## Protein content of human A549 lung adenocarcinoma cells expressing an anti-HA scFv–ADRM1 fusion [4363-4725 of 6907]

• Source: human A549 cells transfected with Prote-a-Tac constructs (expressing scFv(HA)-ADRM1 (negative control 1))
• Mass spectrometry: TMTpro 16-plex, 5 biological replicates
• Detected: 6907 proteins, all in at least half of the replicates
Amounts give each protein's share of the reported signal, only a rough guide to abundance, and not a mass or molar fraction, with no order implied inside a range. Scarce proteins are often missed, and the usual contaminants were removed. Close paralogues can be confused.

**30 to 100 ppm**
{"gene": "ACBD6", "name": "Acyl-CoA-binding domain-containing protein 6"}
{"gene": "ADISSP", "name": "Adipose-secreted signaling protein"}
{"gene": "AGMAT", "name": "Guanidino acid hydrolase, mitochondrial"}
{"gene": "AK6", "name": "Adenylate kinase isoenzyme 6"}
{"gene": "ALG1", "name": "Chitobiosyldiphosphodolichol beta-mannosyltransferase"}
{"gene": "ARHGEF18", "name": "Rho guanine nucleotide exchange factor 18"}
{"gene": "ASAP1", "name": "Arf-GAP with SH3 domain, ANK repeat and PH domain-containing protein 1"}
{"gene": "ASF1A", "name": "Histone chaperone ASF1A"}
{"gene": "ATAD3B", "name": "ATPase family AAA domain-containing protein 3B"}
{"gene": "ATG2B", "name": "Autophagy-related protein 2 homolog B"}
{"gene": "AUH", "name": "Methylglutaconyl-CoA hydratase, mitochondrial"}
{"gene": "BCL10", "name": "B-cell lymphoma/leukemia 10"}
{"gene": "BCR", "name": "Breakpoint cluster region protein"}
{"gene": "BLM", "name": "RecQ-like DNA helicase BLM"}
{"gene": "BST2", "name": "Bone marrow stromal antigen 2"}
{"gene": "BUD13", "name": "BUD13 homolog"}
{"gene": "C1GALT1C1", "name": "C1GALT1-specific chaperone 1"}
{"gene": "CDK17", "name": "Cyclin-dependent kinase 17"}
{"gene": "CDK6", "name": "Cyclin-dependent kinase 6"}
{"gene": "CHTF18", "name": "Chromosome transmission fidelity protein 18 homolog"}
{"gene": "CIAO2B", "name": "Cytosolic iron-sulfur assembly component 2B"}
{"gene": "COMMD2", "name": "COMM domain-containing protein 2"}
{"gene": "COQ7", "name": "NADPH-dependent 3-demethoxyubiquinone 3-hydroxylase, mitochondrial"}
{"gene": "CWC25", "name": "Pre-mRNA-splicing factor CWC25 homolog"}
{"gene": "DAXX", "name": "Death domain-associated protein 6"}
{"gene": "DCAF11", "name": "DDB1- and CUL4-associated factor 11"}
{"gene": "DERL2", "name": "Derlin-2"}
{"gene": "DGUOK", "name": "Deoxyguanosine kinase, mitochondrial"}
{"gene": "DHX34", "name": "Probable ATP-dependent RNA helicase DHX34"}
{"gene": "DPY19L1", "name": "Protein C-mannosyl-transferase DPY19L1"}
{"gene": "DUSP11", "name": "RNA/RNP complex-1-interacting phosphatase"}
{"gene": "DYRK1A", "name": "Dual specificity tyrosine-phosphorylation-regulated kinase 1A"}
{"gene": "EHD3", "name": "EH domain-containing protein 3"}
{"gene": "EIF1AD", "name": "Probable RNA-binding protein EIF1AD"}
{"gene": "EMSY", "name": "BRCA2-interacting transcriptional repressor EMSY"}
{"gene": "ERF", "name": "ETS domain-containing transcription factor ERF"}
{"gene": "EXOSC1", "name": "Exosome complex component CSL4"}
{"gene": "EXOSC5", "name": "Exosome complex component RRP46"}
{"gene": "FAM169A", "name": "Soluble lamin-associated protein of 75 kDa"}
{"gene": "FBXO17", "name": "F-box only protein 17"}
{"gene": "FBXO38", "name": "F-box only protein 38"}
{"gene": "GGA3", "name": "ADP-ribosylation factor-binding protein GGA3"}
{"gene": "GGPS1", "name": "Geranylgeranyl pyrophosphate synthase"}
{"gene": "GMNN", "name": "Geminin"}
{"gene": "GRAMD1B", "name": "Protein Aster-B"}
{"gene": "GSPT2", "name": "Eukaryotic peptide chain release factor GTP-binding subunit ERF3B"}
{"gene": "HTRA2", "name": "Serine protease HTRA2, mitochondrial"}
{"gene": "INPP5F", "name": "Phosphatidylinositide phosphatase SAC2"}
{"gene": "IRAK1", "name": "Interleukin-1 receptor-associated kinase 1"}
{"gene": "ITFG1", "name": "T-cell immunomodulatory protein"}
{"gene": "KCTD1", "name": "BTB/POZ domain-containing protein KCTD1"}
{"gene": "LAMTOR1", "name": "Ragulator complex protein LAMTOR1"}
{"gene": "LGR4", "name": "Leucine-rich repeat-containing G-protein coupled receptor 4"}
{"gene": "LMF2", "name": "Lipase maturation factor 2"}
{"gene": "LRRC41", "name": "Leucine-rich repeat-containing protein 41"}
{"gene": "LRRC57", "name": "Leucine-rich repeat-containing protein 57"}
{"gene": "LRRC8A", "name": "Volume-regulated anion channel subunit LRRC8A"}
{"gene": "MACO1", "name": "Macoilin"}
{"gene": "MAK16", "name": "Protein MAK16 homolog"}
{"gene": "MAN2C1", "name": "Alpha-mannosidase 2C1"}
{"gene": "MAX", "name": "Protein max"}
{"gene": "MEAK7", "name": "MTOR-associated protein MEAK7"}
{"gene": "MED27", "name": "Mediator of RNA polymerase II transcription subunit 27"}
{"gene": "MED8", "name": "Mediator of RNA polymerase II transcription subunit 8"}
{"gene": "MICOS13", "name": "MICOS complex subunit MIC13"}
{"gene": "MKLN1", "name": "Muskelin"}
{"gene": "MLYCD", "name": "Malonyl-CoA decarboxylase, mitochondrial"}
{"gene": "MORC3", "name": "MORC family CW-type zinc finger protein 3"}
{"gene": "MPHOSPH6", "name": "M-phase phosphoprotein 6"}
{"gene": "MTCL2", "name": "Microtubule cross-linking factor 2"}
{"gene": "MVD", "name": "Diphosphomevalonate decarboxylase"}
{"gene": "NDUFV3", "name": "NADH dehydrogenase [ubiquinone] flavoprotein 3, mitochondrial"}
{"gene": "NGRN", "name": "Neugrin"}
{"gene": "NHP2", "name": "H/ACA ribonucleoprotein complex subunit 2"}
{"gene": "NRP1", "name": "Neuropilin-1"}
{"gene": "OTUD6B", "name": "Deubiquitinase OTUD6B"}
{"gene": "OTULIN", "name": "Ubiquitin thioesterase otulin"}
{"gene": "PCTP", "name": "Phosphatidylcholine transfer protein"}
{"gene": "PEG10", "name": "Retrotransposon-derived protein PEG10"}
{"gene": "POLR2G", "name": "DNA-directed RNA polymerase II subunit RPB7"}
{"gene": "POLR2J", "name": "DNA-directed RNA polymerase II subunit RPB11-a"}
{"gene": "PROSER2", "name": "Proline and serine-rich protein 2"}
{"gene": "PRPF39", "name": "Pre-mRNA-processing factor 39"}
{"gene": "PRUNE1", "name": "Exopolyphosphatase PRUNE1"}
{"gene": "PTBP3", "name": "Polypyrimidine tract-binding protein 3"}
{"gene": "RABIF", "name": "Guanine nucleotide exchange factor MSS4"}
{"gene": "RAD51AP1", "name": "RAD51-associated protein 1"}
{"gene": "RBM33", "name": "RNA-binding protein 33"}
{"gene": "RHBDD2", "name": "Rhomboid domain-containing protein 2"}
{"gene": "RMC1", "name": "Regulator of MON1-CCZ1 complex"}
{"gene": "SCFD2", "name": "Sec1 family domain-containing protein 2"}
{"gene": "SEC14L4", "name": "SEC14-like protein 4"}
{"gene": "SLC25A19", "name": "Mitochondrial thiamine pyrophosphate carrier"}
{"gene": "SLC5A6", "name": "Sodium-dependent multivitamin transporter"}
{"gene": "SNIP1", "name": "Smad nuclear-interacting protein 1"}
{"gene": "SUPT7L", "name": "STAGA complex 65 subunit gamma"}
{"gene": "SYNJ2", "name": "Synaptojanin-2"}
{"gene": "TAF2", "name": "Transcription initiation factor TFIID subunit 2"}
{"gene": "TANK", "name": "TRAF family member-associated NF-kappa-B activator"}
{"gene": "TAOK3", "name": "Serine/threonine-protein kinase TAO3"}
{"gene": "TAPBP", "name": "Tapasin"}
{"gene": "TBC1D13", "name": "TBC1 domain family member 13"}
{"gene": "TBC1D2B", "name": "TBC1 domain family member 2B"}
{"gene": "TMEM165", "name": "Putative divalent cation/proton antiporter TMEM165"}
{"gene": "TNRC6A", "name": "Trinucleotide repeat-containing gene 6A protein"}
{"gene": "TOM1L1", "name": "TOM1-like protein 1"}
{"gene": "TOM1L2", "name": "TOM1-like protein 2"}
{"gene": "TOR1A", "name": "Torsin-1A"}
{"gene": "TOR1B", "name": "Torsin-1B"}
{"gene": "TOR4A", "name": "Torsin-4A"}
{"gene": "TPP1", "name": "Tripeptidyl-peptidase 1"}
{"gene": "TRAFD1", "name": "TRAF-type zinc finger domain-containing protein 1"}
{"gene": "TRAPPC11", "name": "Trafficking protein particle complex subunit 11"}
{"gene": "TRIP6", "name": "Thyroid receptor-interacting protein 6"}
{"gene": "TUBB4A", "name": "Tubulin beta-4A chain"}
{"gene": "TYMP", "name": "Thymidine phosphorylase"}
{"gene": "TYW1", "name": "S-adenosyl-L-methionine-dependent tRNA 4-demethylwyosine synthase TYW1"}
{"gene": "VPS28", "name": "Vacuolar protein sorting-associated protein 28 homolog"}
{"gene": "WDR13", "name": "WD repeat-containing protein 13"}
{"gene": "ZDHHC20", "name": "Palmitoyltransferase ZDHHC20"}
{"gene": "ZNF280D", "name": "Zinc finger protein 280D"}
{"gene": "ZNF346", "name": "Zinc finger protein 346"}

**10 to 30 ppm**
{"gene": "A1CF", "description": "APOBEC1 complementation factor"}
{"gene": "ABCB6", "description": "ATP-binding cassette sub-family B member 6"}
{"gene": "ABRAXAS1", "description": "BRCA1-A complex subunit Abraxas 1"}
{"gene": "ACAD8", "description": "Isobutyryl-CoA dehydrogenase, mitochondrial"}
{"gene": "AGO1", "description": "Protein argonaute-1"}
{"gene": "AKAP10", "description": "A-kinase anchor protein 10, mitochondrial"}
{"gene": "ALAD", "description": "Delta-aminolevulinic acid dehydratase"}
{"gene": "ALAS1", "description": "5-aminolevulinate synthase, non-specific, mitochondrial"}
{"gene": "ALDH1L2", "description": "Mitochondrial 10-formyltetrahydrofolate dehydrogenase"}
{"gene": "ALMS1", "description": "Centrosome-associated protein ALMS1"}
{"gene": "AMDHD1", "description": "Probable imidazolonepropionase"}
{"gene": "ANAPC4", "description": "Anaphase-promoting complex subunit 4"}
{"gene": "ANKS1A", "description": "Ankyrin repeat and SAM domain-containing protein 1A"}
{"gene": "APAF1", "description": "Apoptotic protease-activating factor 1"}
{"gene": "ARHGEF16", "description": "Rho guanine nucleotide exchange factor 16"}
{"gene": "ARL6IP1", "description": "ADP-ribosylation factor-like protein 6-interacting protein 1"}
{"gene": "ARL6IP4", "description": "ADP-ribosylation factor-like protein 6-interacting protein 4"}
{"gene": "ARRB1", "description": "Beta-arrestin-1"}
{"gene": "ARSB", "description": "Arylsulfatase B"}
{"gene": "ATG4B", "description": "Cysteine protease ATG4B"}
{"gene": "ATG5", "description": "Autophagy protein 5"}
{"gene": "BACC1", "description": "BPTF-associated chromatin complex component 1"}
{"gene": "BCAS3", "description": "BCAS3 microtubule associated cell migration factor"}
{"gene": "BLTP3B", "description": "Bridge-like lipid transfer protein family member 3B"}
{"gene": "BOLA1", "description": "BolA-like protein 1"}
{"gene": "BTN2A1", "description": "Butyrophilin subfamily 2 member A1"}
{"gene": "C19orf47", "description": "Uncharacterized protein C19orf47"}
{"gene": "C1orf52", "description": "UPF0690 protein C1orf52"}
{"gene": "C7orf25", "description": "UPF0415 protein C7orf25"}
{"gene": "CACTIN", "description": "Splicing factor Cactin"}
{"gene": "CAMSAP3", "description": "Calmodulin-regulated spectrin-associated protein 3"}
{"gene": "CASP3", "description": "Caspase-3"}
{"gene": "CBFB", "description": "Core-binding factor subunit beta"}
{"gene": "CC2D1B", "description": "Coiled-coil and C2 domain-containing protein 1B"}
{"gene": "CCM2", "description": "Cerebral cavernous malformations 2 protein"}
{"gene": "CCNH", "description": "Cyclin-H"}
{"gene": "CD55", "description": "Complement decay-accelerating factor"}
{"gene": "CDC20", "description": "Cell division cycle protein 20 homolog"}
{"gene": "CDCA8", "description": "Borealin"}
{"gene": "CDYL", "description": "Chromodomain Y-like protein"}
{"gene": "CEP112", "description": "Centrosomal protein of 112 kDa"}
{"gene": "CEP170B", "description": "Centrosomal protein of 170 kDa protein B"}
{"gene": "CEP43", "description": "Centrosomal protein 43"}
{"gene": "CEP85", "description": "Centrosomal protein of 85 kDa"}
{"gene": "CHAF1A", "description": "Chromatin assembly factor 1 subunit A"}
{"gene": "CLN5", "description": "Bis(monoacylglycero)phosphate synthase CLN5"}
{"gene": "CLP1", "description": "Polyribonucleotide 5'-hydroxyl-kinase Clp1"}
{"gene": "CNNM4", "description": "Metal transporter CNNM4"}
{"gene": "CNPY4", "description": "Protein canopy homolog 4"}
{"gene": "COL7A1", "description": "Collagen alpha-1(VII) chain"}
{"gene": "COMMD9", "description": "COMM domain-containing protein 9"}
{"gene": "CORO1A", "description": "Coronin-1A"}
{"gene": "CYTH1", "description": "Cytohesin-1"}
{"gene": "D2HGDH", "description": "D-2-hydroxyglutarate dehydrogenase, mitochondrial"}
{"gene": "DAPK3", "description": "Death-associated protein kinase 3"}
{"gene": "DCBLD2", "description": "Discoidin, CUB and LCCL domain-containing protein 2"}
{"gene": "DERL1", "description": "Derlin-1"}
{"gene": "DGCR8", "description": "Microprocessor complex subunit DGCR8"}
{"gene": "DHCR24", "description": "Delta(24)-sterol reductase"}
{"gene": "DHX35", "description": "Probable ATP-dependent RNA helicase DHX35"}
{"gene": "DMAC2", "description": "Distal membrane-arm assembly complex protein 2"}
{"gene": "DMTN", "description": "Dematin"}
{"gene": "DNAJC16", "description": "DnaJ homolog subfamily C member 16"}
{"gene": "DSC2", "description": "Desmocollin-2"}
{"gene": "DYNLT1", "description": "Dynein light chain Tctex-type 1"}
{"gene": "EFR3A", "description": "Protein EFR3 homolog A"}
{"gene": "EPHB2", "description": "Ephrin type-B receptor 2"}
{"gene": "ERCC2", "description": "General transcription and DNA repair factor IIH helicase subunit XPD"}
{"gene": "ESPL1", "description": "Separin"}
{"gene": "ETNK1", "description": "Ethanolamine kinase 1"}
{"gene": "FAM120B", "description": "Constitutive coactivator of peroxisome proliferator-activated receptor gamma"}
{"gene": "FAM177A1", "description": "Protein FAM177A1"}
{"gene": "FAM20B", "description": "Glycosaminoglycan xylosylkinase"}
{"gene": "FARP2", "description": "FERM, ARHGEF and pleckstrin domain-containing protein 2"}
{"gene": "FBXO21", "description": "F-box only protein 21"}
{"gene": "FBXO30", "description": "F-box only protein 30"}
{"gene": "FBXO7", "description": "F-box only protein 7"}
{"gene": "FGF2", "description": "Fibroblast growth factor 2"}
{"gene": "FLNC", "description": "Filamin-C"}
{"gene": "FN3K", "description": "Fructosamine-3-kinase"}
{"gene": "FUCA1", "description": "Tissue alpha-L-fucosidase"}
{"gene": "FYTTD1", "description": "UAP56-interacting factor"}
{"gene": "GATD1", "description": "Glutamine amidotransferase-like class 1 domain-containing protein 1"}
{"gene": "GCA", "description": "Grancalcin"}
{"gene": "GEMIN6", "description": "Gem-associated protein 6"}
{"gene": "GEN1", "description": "Flap endonuclease GEN homolog 1"}
{"gene": "GFPT2", "description": "Glutamine--fructose-6-phosphate aminotransferase [isomerizing] 2"}
{"gene": "GFUS", "description": "GDP-L-fucose synthase"}
{"gene": "GGA1", "description": "ADP-ribosylation factor-binding protein GGA1"}
{"gene": "GNAI1", "description": "Guanine nucleotide-binding protein G(i) subunit alpha-1"}
{"gene": "GNG5", "description": "Guanine nucleotide-binding protein G(I)/G(S)/G(O) subunit gamma-5"}
{"gene": "GPAT4", "description": "Glycerol-3-phosphate acyltransferase 4"}
{"gene": "GPRIN2", "description": "G protein-regulated inducer of neurite outgrowth 2"}
{"gene": "GPX2", "description": "Glutathione peroxidase 2"}
{"gene": "GSE1", "description": "Genetic suppressor element 1"}
{"gene": "GSTM2", "description": "Glutathione S-transferase Mu 2"}
{"gene": "GTF2A2", "description": "Transcription initiation factor IIA subunit 2"}
{"gene": "GTF2H1", "description": "General transcription factor IIH subunit 1"}
{"gene": "GTF2H2", "description": "General transcription factor IIH subunit 2"}
{"gene": "GTF2H3", "description": "General transcription factor IIH subunit 3"}
{"gene": "H2AC21", "description": "Histone H2A type 2-B"}
{"gene": "HAUS5", "description": "HAUS augmin-like complex subunit 5"}
{"gene": "HAUS7", "description": "HAUS augmin-like complex subunit 7"}
{"gene": "HSCB", "description": "Iron-sulfur cluster co-chaperone protein HscB"}
{"gene": "ICE2", "description": "Little elongation complex subunit 2"}
{"gene": "IFT22", "description": "Intraflagellar transport protein 22 homolog"}
{"gene": "IGFBP3", "description": "Insulin-like growth factor-binding protein 3"}
{"gene": "IMPACT", "description": "Protein IMPACT"}
{"gene": "INTS5", "description": "Integrator complex subunit 5"}
{"gene": "INTS8", "description": "Integrator complex subunit 8"}
{"gene": "JAG1", "description": "Protein jagged-1"}
{"gene": "KATNAL1", "description": "Katanin p60 ATPase-containing subunit A-like 1"}
{"gene": "KIAA1671", "description": "Uncharacterized protein KIAA1671"}
{"gene": "KIF18A", "description": "Kinesin-like protein KIF18A"}
{"gene": "KIF7", "description": "Kinesin-like protein KIF7"}
{"gene": "KNSTRN", "description": "Small kinetochore-associated protein"}
{"gene": "LDLR", "description": "Low-density lipoprotein receptor"}
{"gene": "LIPA", "description": "Lysosomal acid lipase/cholesteryl ester hydrolase"}
{"gene": "LPIN1", "description": "Phosphatidate phosphatase LPIN1"}
{"gene": "LRCH3", "description": "DISP complex protein LRCH3"}
{"gene": "LSM14B", "description": "Protein LSM14 homolog B"}
{"gene": "MALSU1", "description": "Mitochondrial assembly of ribosomal large subunit protein 1"}
{"gene": "MAP2K7", "description": "Dual specificity mitogen-activated protein kinase kinase 7"}
{"gene": "MAP3K21", "description": "Mitogen-activated protein kinase kinase kinase 21"}
{"gene": "MAP4K3", "description": "Mitogen-activated protein kinase kinase kinase kinase 3"}
{"gene": "MBD1", "description": "Methyl-CpG-binding domain protein 1"}
{"gene": "MED25", "description": "Mediator of RNA polymerase II transcription subunit 25"}
{"gene": "MEN1", "description": "Menin"}
{"gene": "METTL26", "description": "Methyltransferase-like 26"}
{"gene": "MGAT1", "description": "Alpha-1,3-mannosyl-glycoprotein 2-beta-N-acetylglucosaminyltransferase"}
{"gene": "MGLL", "description": "Monoglyceride lipase"}
{"gene": "MINK1", "description": "Misshapen-like kinase 1"}
{"gene": "MITD1", "description": "MIT domain-containing protein 1"}
{"gene": "MLF2", "description": "Myeloid leukemia factor 2"}
{"gene": "MLLT3", "description": "Protein AF-9"}
{"gene": "MLPH", "description": "Melanophilin"}
{"gene": "MON1B", "description": "Vacuolar fusion protein MON1 homolog B"}
{"gene": "MPG", "description": "DNA-3-methyladenine glycosylase"}
{"gene": "MRPL20", "description": "Large ribosomal subunit protein bL20m"}
{"gene": "MTA3", "description": "Metastasis-associated protein MTA3"}
{"gene": "MTARC2", "description": "Mitochondrial amidoxime reducing component 2"}
{"gene": "MTIF3", "description": "Translation initiation factor IF-3, mitochondrial"}
{"gene": "NBEAL2", "description": "Neurobeachin-like protein 2"}
{"gene": "NCK2", "description": "Cytoplasmic protein NCK2"}
{"gene": "NDUFAF3", "description": "NADH dehydrogenase [ubiquinone] 1 alpha subcomplex assembly factor 3"}
{"gene": "NEK4", "description": "Serine/threonine-protein kinase Nek4"}
{"gene": "NEURL4", "description": "Neuralized-like protein 4"}
{"gene": "NGEF", "description": "Ephexin-1"}
{"gene": "NGLY1", "description": "Peptide-N(4)-(N-acetyl-beta-glucosaminyl)asparagine amidase"}
{"gene": "NMT2", "description": "Glycylpeptide N-tetradecanoyltransferase 2"}
{"gene": "NNT", "description": "NAD(P) transhydrogenase, mitochondrial"}
{"gene": "NRCAM", "description": "Neuronal cell adhesion molecule"}
{"gene": "NRDE2", "description": "Nuclear exosome regulator NRDE2"}
{"gene": "NSD1", "description": "Histone-lysine N-methyltransferase, H3 lysine-36 specific"}
{"gene": "NUBPL", "description": "Iron-sulfur cluster transfer protein NUBPL"}
{"gene": "NUMBL", "description": "Numb-like protein"}
{"gene": "OTUD7B", "description": "OTU domain-containing protein 7B"}
{"gene": "PAFAH2", "description": "Platelet-activating factor acetylhydrolase 2, cytoplasmic"}
{"gene": "PCIF1", "description": "mRNA (2'-O-methyladenosine-N(6)-)-methyltransferase"}
{"gene": "PDLIM2", "description": "PDZ and LIM domain protein 2"}
{"gene": "PEX16", "description": "Peroxisomal membrane protein PEX16"}
{"gene": "PHKG2", "description": "Phosphorylase b kinase gamma catalytic chain, liver/testis isoform"}
{"gene": "PIP4K2A", "description": "Phosphatidylinositol 5-phosphate 4-kinase type-2 alpha"}
{"gene": "PIP5K1A", "description": "Phosphatidylinositol 4-phosphate 5-kinase type-1 alpha"}
{"gene": "PLEKHF2", "description": "Pleckstrin homology domain-containing family F member 2"}
{"gene": "PPP1CC", "description": "Serine/threonine-protein phosphatase PP1-gamma catalytic subunit"}
{"gene": "PRC1", "description": "Protein regulator of cytokinesis 1"}
{"gene": "PRMT7", "description": "Protein arginine N-methyltransferase 7"}
{"gene": "PURB", "description": "Transcriptional regulator protein Pur-beta"}
{"gene": "R3HDM1", "description": "R3H domain-containing protein 1"}
{"gene": "RAB23", "description": "Ras-related protein Rab-23"}
{"gene": "RABL3", "description": "Rab-like protein 3"}
{"gene": "RAF1", "description": "RAF proto-oncogene serine/threonine-protein kinase"}
{"gene": "RANBP9", "description": "Ran-binding protein 9"}
{"gene": "RBL1", "description": "Retinoblastoma-like protein 1"}
{"gene": "RBM15B", "description": "Putative RNA-binding protein 15B"}
{"gene": "RCCD1", "description": "RCC1 domain-containing protein 1"}
{"gene": "RFX5", "description": "DNA-binding protein RFX5"}
{"gene": "RILPL1", "description": "RILP-like protein 1"}
{"gene": "RIOK1", "description": "Serine/threonine-protein kinase RIO1"}
{"gene": "RMI2", "description": "RecQ-mediated genome instability protein 2"}
{"gene": "RNGTT", "description": "mRNA-capping enzyme"}
{"gene": "RSL24D1", "description": "Probable ribosome biogenesis protein RLP24"}
{"gene": "SDE2", "description": "Splicing regulator SDE2"}
{"gene": "SERF2", "description": "Small EDRK-rich factor 2"}
{"gene": "SERINC1", "description": "Serine incorporator 1"}
{"gene": "SETDB1", "description": "Histone-lysine N-methyltransferase SETDB1"}
{"gene": "SFXN5", "description": "Sideroflexin-5"}
{"gene": "SIN3B", "description": "Paired amphipathic helix protein Sin3b"}
{"gene": "SIRT5", "description": "NAD-dependent protein deacylase sirtuin-5, mitochondrial"}
{"gene": "SLC12A9", "description": "Solute carrier family 12 member 9"}
{"gene": "SLC1A4", "description": "Neutral amino acid transporter A"}
{"gene": "SLC33A1", "description": "Acetyl-coenzyme A transporter 1"}
{"gene": "SLC39A11", "description": "Zinc transporter ZIP11"}
{"gene": "SMAP2", "description": "Stromal membrane-associated protein 2"}
{"gene": "SMARCA4", "description": "SWI/SNF-related matrix-associated actin-dependent regulator of chromatin subfamily A member 4"}
{"gene": "SPRYD7", "description": "SPRY domain-containing protein 7"}
{"gene": "SQLE", "description": "Squalene monooxygenase"}
{"gene": "SREK1", "description": "Splicing regulatory glutamine/lysine-rich protein 1"}
{"gene": "SSH1", "description": "Protein phosphatase Slingshot homolog 1"}
{"gene": "STARD3", "description": "StAR-related lipid transfer protein 3"}
{"gene": "STARD7", "description": "StAR-related lipid transfer protein 7, mitochondrial"}
{"gene": "TAF1", "description": "Transcription initiation factor TFIID subunit 1"}
{"gene": "TAF5", "description": "Transcription initiation factor TFIID subunit 5"}
{"gene": "TANGO6", "description": "Transport and Golgi organization protein 6 homolog"}
{"gene": "TARBP2", "description": "RISC-loading complex subunit TARBP2"}
{"gene": "TAX1BP3", "description": "Tax1-binding protein 3"}
{"gene": "TBP", "description": "TATA-box-binding protein"}
{"gene": "TDP1", "description": "Tyrosyl-DNA phosphodiesterase 1"}
{"gene": "TEX2", "description": "Testis-expressed protein 2"}
{"gene": "THNSL1", "description": "Threonine synthase-like 1"}
{"gene": "TMED8", "description": "Protein TMED8"}
{"gene": "TMEM106B", "description": "Transmembrane protein 106B"}
{"gene": "TMEM160", "description": "Transmembrane protein 160"}
{"gene": "TMEM201", "description": "Transmembrane protein 201"}
{"gene": "TMUB2", "description": "Transmembrane and ubiquitin-like domain-containing protein 2"}
{"gene": "TONSL", "description": "Tonsoku-like protein"}
{"gene": "TOR3A", "description": "Torsin-3A"}
{"gene": "TRAPPC2L", "description": "Trafficking protein particle complex subunit 2-like protein"}
{"gene": "TRIM14", "description": "Tripartite motif-containing protein 14"}
{"gene": "TRIM22", "description": "E3 ubiquitin-protein ligase TRIM22"}
{"gene": "TSC22D4", "description": "TSC22 domain family protein 4"}
{"gene": "TTC21B", "description": "Tetratricopeptide repeat protein 21B"}
{"gene": "TTC38", "description": "Tetratricopeptide repeat protein 38"}
{"gene": "TUT4", "description": "Terminal uridylyltransferase 4"}
{"gene": "UAP1L1", "description": "UDP-N-acetylhexosamine pyrophosphorylase-like protein 1"}
{"gene": "UQCC2", "description": "Ubiquinol-cytochrome c reductase complex assembly factor 2"}
{"gene": "USP28", "description": "Ubiquitin carboxyl-terminal hydrolase 28"}
{"gene": "USP33", "description": "Ubiquitin carboxyl-terminal hydrolase 33"}
{"gene": "WARS2", "description": "Tryptophan--tRNA ligase, mitochondrial"}
{"gene": "WDCP", "description": "WD repeat and coiled-coil-containing protein"}
{"gene": "WDR19", "description": "WD repeat-containing protein 19"}
{"gene": "WDR35", "description": "WD repeat-containing protein 35"}
{"gene": "WIPI2", "description": "WD repeat domain phosphoinositide-interacting protein 2"}
{"gene": "WWTR1", "description": "WW domain-containing transcription regulator protein 1"}
{"gene": "ZBTB33", "description": "Transcriptional regulator Kaiso"}
{"gene": "ZC3H7B", "description": "Zinc finger CCCH domain-containing protein 7B"}
{"gene": "ZFHX3", "description": "Zinc finger homeobox protein 3"}
{"gene": "ZNF451", "description": "E3 SUMO-protein ligase ZNF451"}
{"gene": "ZNF532", "description": "Zinc finger protein 532"}
{"gene": "ZNF629", "description": "Zinc finger protein 629"}